== Ribonucleoside-diphosphate reductase small chain (rnr-2) in Neurospora crassa ==

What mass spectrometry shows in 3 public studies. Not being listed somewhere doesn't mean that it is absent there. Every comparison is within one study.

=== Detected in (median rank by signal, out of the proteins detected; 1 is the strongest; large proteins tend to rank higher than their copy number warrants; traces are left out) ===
cultured cells	#990 of 3200 (2 studies, 760 to 1200)
mycelium	#1400 of 3600 (1 study)
conidia	#2400 of 3600 (1 study)